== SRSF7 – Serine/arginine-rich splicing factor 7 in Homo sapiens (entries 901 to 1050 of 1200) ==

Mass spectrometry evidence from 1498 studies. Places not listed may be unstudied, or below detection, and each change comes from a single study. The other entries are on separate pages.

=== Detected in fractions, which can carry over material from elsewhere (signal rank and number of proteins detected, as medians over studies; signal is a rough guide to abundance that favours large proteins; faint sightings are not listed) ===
Capan-2 cells, culture medium; no. 130 of 560 (1 study)
Huh7 cells, polysomes (Homo sapiens with Poliovirus); no. 170 of 990 (1 study)
SupT1 cells, virions (Homo sapiens with Human immunodeficiency virus 1); no. 110 of 370 (1 study)
KU812 cells, RNA-binding proteome; no. 210 of 1400 (1 study)
cerebral cortex, microvessels; no. 440 of 6100 (1 study)
Huh7 cells, polysomes (Homo sapiens with Zika virus); no. 180 of 960 (1 study)
Expi293F cells, ribosomes; no. 120 of 410 (1 study)
neuroblastoma tumoroids, culture medium; no. 220 of 1200 (1 study)
brain microvessels, microvessels; no. 250 of 1600 (1 study)
LAPC-4 cells, extracellular vesicles; no. 480 of 5600 (1 study)
MIA PaCa-2 cells, membranes; no. 310 of 2300 (1 study)
Jurkat cells, extracellular vesicles; no. 420 of 4100 (2 studies, 230 to 600)
foreskin fibroblasts, cytoplasm; no. 500 of 5900 (1 study)
IMR-5 cells, plasma membrane; no. 440 of 4500 (1 study)
fetal cortex cerebroids, soluble ECM fraction; no. 360 of 2800 (1 study)
MCF-7 cells, extracellular vesicles; no. 330 of 2400 (2 studies, 61 to 600)
liver, RIPA-insoluble fraction; no. 270 of 1600 (1 study)
T128 cells, cell surface; no. 360 of 2800 (1 study)
MCF7 cells, nucleus; no. 220 of 980 (1 study)
Huh7 cells, nucleus; no. 460 of 4200 (1 study)
THP-1 macrophages, culture medium; no. 250 of 1200 (2 studies, 160 to 340)
Huh7 cells, polysomes; no. 220 of 990 (1 study)
Huh7 cells, polysomes (Homo sapiens with Dengue virus); no. 210 of 880 (1 study)
K562 cells, SMA-resistant membranes; no. 190 of 710 (1 study)
MDS-L cells, nucleus; no. 360 of 2400 (1 study)
engineered vascular tissue, soluble extract; no. 660 of 8100 (1 study)
brain microvascular endothelial cells, extracellular vesicles; no. 410 of 2900 (1 study)
AGS cells, extracellular vesicles (Homo sapiens with Helicobacter pylori); no. 300 of 1600 (1 study)
HCT116 cells, nucleoli; no. 240 of 970 (1 study)
HEK293 cells, polysome fractions 9-10; no. 420 of 2900 (1 study)
THP-1 cells, culture medium; no. 350 of 2000 (1 study)
Jurkat cells, SMA-resistant membranes; no. 310 of 1500 (1 study)
HEK293T cells, microsomes; no. 650 of 6400 (1 study)
K562 cells, NP-40-soluble fraction; no. 600 of 5400 (1 study)
MDA-MB-231 cells, membranes; no. 540 of 4300 (1 study)
H69AR cells, membranes; no. 240 of 830 (1 study)
HCT116 cells, cytoplasm; no. 490 of 3200 (1 study)
mammary epithelial cells, ribosomes; no. 260 of 880 (1 study)
NCI-H358 tumoroids, extracellular matrix extract; no. 440 of 2500 (1 study)
SW480 cells, culture medium; no. 630 of 5100 (1 study)
OE21 cells, culture medium; no. 310 of 1200 (1 study)
MEG-01 cells, secretome; no. 430 of 2300 (1 study)
RS4;11 cells, cell surface; no. 460 of 2600 (1 study)
HEK293 cells, cytosol; no. 430 of 2200 (2 studies, 210 to 660)
colorectal cancer cell lines, culture medium; no. 620 of 4100 (1 study)
Caco-2 cells, culture medium; no. 470 of 2200 (1 study)
iPSC-derived cortical neurons, insoluble fraction; no. 580 of 3200 (1 study)
H1299 cells, nuclear inclusions; no. 600 of 3300 (1 study)
Huh7 cells, culture medium; no. 400 of 1400 (1 study)
MDA-MB-231 cells, cytosol; no. 710 of 4200 (1 study)
NBL-S cells, plasma membrane; no. 770 of 4800 (1 study)
mesenchymal stromal cells, extracellular vesicles; no. 520 of 2200 (1 study)
KE-37 cells, centrosomes; no. 620 of 3000 (1 study)
MIA PaCa-2 cells, culture medium; no. 590 of 2600 (2 studies, 570 to 600)
plasma cells, cell surface; no. 690 of 3500 (1 study)
BEAS-2B cells, cytoplasm; no. 720 of 3800 (1 study)
BxPC-3 cells, culture medium; no. 600 of 2600 (1 study)
Kelly cells, plasma membrane; no. 700 of 3400 (1 study)
lung, soluble fraction; no. 570 of 2300 (1 study)
HCT116 cells, culture medium; no. 600 of 2500 (1 study)
HEK293F cells, microsomes; no. 720 of 3500 (1 study)
N/TERT keratinocytes, cell surface; no. 670 of 2800 (1 study)
SK-N-AS cells, plasma membrane; no. 840 of 4400 (1 study)
skin, amyloid fibril extract; no. 550 of 1900 (1 study)
HEK293F cells, sucrose cushion pellet; no. 590 of 2000 (1 study)
pancreatic cancer cell lines, culture medium; no. 840 of 4100 (1 study)
fibroblasts, nucleus; no. 1100 of 6600 (1 study)
liver, low-speed pellet; no. 790 of 3600 (1 study)
umbilical vein endothelial cells, mitochondria; no. 710 of 2900 (1 study)
LNCaP cells, extracellular vesicles; no. 830 of 3800 (1 study)
SH-SY5Y cells, plasma membrane; no. 910 of 4600 (1 study)
vascular smooth muscle cells, extracellular vesicles; no. 840 of 3900 (1 study)
A549 cells, early endosomes (Homo sapiens with Influenza A virus); no. 1200 of 7400 (1 study)
C-33 A cells, cytoplasm; no. 660 of 2300 (1 study)
SH-SY5Y cells, cell surface; no. 670 of 2300 (1 study)
lung cancer cell lines, culture medium; no. 900 of 4100 (1 study)
MOLM-14 cells, extracellular vesicles; no. 740 of 2800 (1 study)
HEK293T cells, FUS droplets; no. 690 of 2400 (1 study)
REH cells, cell surface; no. 680 of 2300 (1 study)
AMO-1 cells, cell surface; no. 790 of 3000 (2 studies, 660 to 910)
fibroblasts, nucleus (Homo sapiens with Murine respirovirus); no. 1200 of 6600 (1 study)
HBEC34-KT cells, culture medium; no. 1000 of 5000 (1 study)
cancer-associated fibroblasts, culture medium; no. 970 of 4100 (1 study)
HEK293T cells, mitochondria; no. 790 of 2700 (1 study)
ASC52telo cells, extracellular vesicles; no. 930 of 3700 (1 study)
NLF cells, plasma membrane; no. 1000 of 4300 (1 study)
16HBE14o- cells, microvesicles (Homo sapiens with Mycobacteroides abscessus); no. 1000 of 4500 (1 study)
SK-N-BE(2)-C cells, plasma membrane; no. 1100 of 4900 (1 study)
NB-EBC1 cells, plasma membrane; no. 1100 of 5000 (1 study)
HUVEC, culture medium; no. 920 of 3100 (1 study)
iPSC-derived cardiac fibroblast matrix, decellularized extracellular matrix; no. 1300 of 5700 (1 study)
angular gyrus, Sarkosyl-soluble fraction; no. 1100 of 4000 (1 study)
A549 cells, late endosomes (Homo sapiens with Influenza A virus); no. 1600 of 7200 (1 study)
HEK293F cells, cytoplasm; no. 1500 of 5700 (1 study)
LS1034 cells, culture medium; no. 1700 of 5700 (1 study)

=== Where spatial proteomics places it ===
nucleus; U2OS cells, NCI-H1568 cells, NCI-H2009 cells, NCI-H727 cells, liver, HEK293 cells, SGBS adipocytes, SGBS preadipocytes, THP-1 cells, HCT116 cells, CFBE41o- cells

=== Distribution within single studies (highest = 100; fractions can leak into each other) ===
HCC2157 cells 100, HCC1599 cells 62, MDA-MB-468 cells 52, SUM185PE cells 47, down to MDA-MB-231 cells 36
induced pluripotent stem cells 100, RKO cells 83, HT-29 cells 58
embryonic stem cells 100, embryoid bodies 96, foreskin fibroblasts 53
embryonic stem cells 100, embryoid bodies 86, foreskin fibroblasts 53
embryonic stem cells 100, 2102Ep cells 79, foreskin fibroblasts 46
induced pluripotent stem cells 100, iPSC-derived endothelial cells 24, HUVEC 21
stromal vascular fraction 100, white adipose tissue 41, adipocytes 34
SW1990 cells 100, Panc 10.05 cells 76, HPAC cells 55, MIA PaCa-2 cells 51, down to PANC-1 cells 31
fractions of neural stem cells: nucleus 100, whole 19, cytosol 15
fractions of HEK293T cells: microsomes 100, REEP5-positive ER membrane vesicles 59, whole 44
fractions of HEK293T cells: microsomes 100, whole 46, SEC61b-positive ER membrane vesicles 39
fractions of MDA-MB-231 cells: small extracellular vesicles 100, blebbisomes 29, large extracellular vesicles 20, motile vesicles 8

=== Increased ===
HIV-1 and SARS-CoV-2 co-infection vs mock [primary human brain astrocytes cultured from healthy cortical tissue]: 1.8-fold (n=3)
triple-negative breast tumor vs matched adjacent non-tumor tissue [surgically resected breast tissue from patients with triple-negative breast cancer]: 1.6-fold (n=9)
RS-35d (20 µM, 24 h) vs DMSO vehicle [human BxPC-3 pancreatic ductal adenocarcinoma cells]: 1.5-fold (n=3)
development group (neonates and infants) vs children and adults [brain microvessels isolated from post-mortem human cortex]: 1.5-fold (n=10)
colon tumour vs non-tumour mucosa [extracellular vesicles isolated from the interstitium of human colon tissue]: 2.4-fold (n=10)
colorectal cancer tumor vs adjacent normal tissue [colon tissue from colorectal cancer patients]: 1.6-fold (n=45)
interferon gamma (600 ng/ml, 48 h) vs DMSO vehicle control [colorectal cancer patient-derived organoid cells expanded in culture]: 1.7-fold (n=3)
cysteine vs untreated [human cultured cells]: 1.6-fold (n=3)
invasive carcinoma vs FOXJ1-negative epithelium [laser-microdissected epithelial cells from human fallopian tube lesions and high-grade serous carcinoma]: 1.5-fold (n=6)
TGFB1 (10 ng/mL, 48 h) vs untreated [human HCCLM3 hepatocellular carcinoma cells]: 1.7-fold (n=3)
poliovirus (3 h) vs mock [polysomes isolated from human Huh7 cells]: 3-fold (n=3)
poliovirus (4 h) vs mock [polysomes isolated from human Huh7 cells]: 8.4-fold (n=3)
day 7 vs day 0 of differentiation [human imBMEP-A immortalized bone marrow erythroid progenitor cells]: 2-fold (n=8)
iPSC 201B7 vs parental dermal fibroblasts [human induced pluripotent stem cells 201B7 vs human dermal fibroblasts HDF1388 in culture]: 3.1-fold (n=3)
JC polyomavirus infection (day 14) vs mock infection [small extracellular vesicles from the supernatant of human iPSC-derived astrocytes]: quantified only in JCPyV D14 (n=4)
JC polyomavirus infection (day 28) vs mock infection [small extracellular vesicles from the supernatant of human iPSC-derived astrocytes]: quantified only in JCPyV D28 (n=4)
day 7 of neuronal differentiation vs undifferentiated iPSCs [human KOLF2.1J iPSCs differentiated into neurons in culture]: 2-fold (n=5)
day 10 of neuronal differentiation vs undifferentiated iPSCs [human KOLF2.1J iPSCs differentiated into neurons in culture]: 1.6-fold (n=5)
day 14 of neuronal differentiation vs undifferentiated iPSCs [human KOLF2.1J iPSCs differentiated into neurons in culture]: 1.7-fold (n=5)
day 28 of neuronal differentiation vs undifferentiated iPSCs [human KOLF2.1J iPSCs differentiated into neurons in culture]: 1.7-fold (n=5)
day 1 vs day 0 of doxycycline-induced NGN3 differentiation [human NGN3-inducible iPSC-derived neurons (NGN3m line) differentiated in culture]: 1.6-fold (n=3)
day 3 vs day 0 of doxycycline-induced NGN3 differentiation [human NGN3-inducible iPSC-derived neurons (NGN3m line) differentiated in culture]: 2.2-fold (n=3)
day 5 vs day 0 of doxycycline-induced NGN3 differentiation [human NGN3-inducible iPSC-derived neurons (NGN3m line) differentiated in culture]: 3.2-fold (n=3)
day 7 of differentiation vs day 0 iPSCs [human Ff-I01 iPSCs differentiated into hepatocyte-like cells in 2D culture]: 1.3-fold (n=3)
hepatocellular carcinoma tumor vs adjacent non-tumor tissue [liver tissue from patients with hepatocellular carcinoma]: 1.7-fold (n=124)
lung adenocarcinoma vs matched adjacent normal lung [surgically resected lung tissue from lung adenocarcinoma patients]: 1.6-fold (n=22)
large cell carcinoma vs adenocarcinoma [early-stage non-small cell lung cancer tumours]: 1.5-fold (n=22)
co-culture with neural progenitor cells vs spheroids alone [human MCF-7 breast cancer cells FACS-sorted from 3D spheroids]: 1.5-fold (n=4)
formalin-fixed paraffin-embedded vs fresh frozen preservation [WHO grade I meningioma tumour tissue from patients]: 1.6-fold (n=8)
TA shRNA knockdown vs wild type (10 days) [human MKL-1 Merkel cell carcinoma cells]: 1.5-fold (n=3)
100 nM crenolanib vs DMSO control [extracellular vesicles secreted by human MOLM-14 acute myeloid leukemia cells]: 2-fold (n=3)
10 nM crenolanib plus 50 nM HPI-1 vs DMSO control [extracellular vesicles secreted by human MOLM-14 acute myeloid leukemia cells]: 2.1-fold (n=3)
acinar cell carcinoma vs normal [formalin-fixed paraffin-embedded pancreas tissue from people]: 2-fold (n=9)
pancreatoblastoma vs normal [formalin-fixed paraffin-embedded pancreas tissue from people]: 2.9-fold (n=9)
synovial sarcoma vs undifferentiated pleomorphic sarcoma [formalin-fixed paraffin-embedded soft tissue sarcoma tumours from patients]: 2.2-fold (n=8)
oxaliplatin vs untreated, both with scramble siRNA [human SW620 colorectal cancer cells]: 1.8-fold (n=3)
oxaliplatin vs untreated, both with OGT knockdown [human SW620 colorectal cancer cells]: 2.2-fold (n=3)
semantic dementia vs non-demented controls [laser-microdissected grey matter of temporal cortex from human post-mortem brain]: 1.7-fold (n=22)
Sertoli cell only syndrome vs obstructive azoospermia with normal spermatogenesis [formalin-fixed paraffin-embedded testis biopsies from men with azoospermia]: 2.2-fold (n=9)
TNF plus cycloheximide (24 h) vs before treatment [culture supernatant of human THP-1 cells]: 1.5-fold (n=4)
M1 polarisation (IFN-γ and LPS) vs unpolarised M0 [serum-free conditioned medium from PMA-differentiated human THP-1 macrophages]: 1.6-fold (n=3)
H2O2 (20 min) vs untreated [chromatin fraction of human U2OS cells]: 1.5-fold (n=4)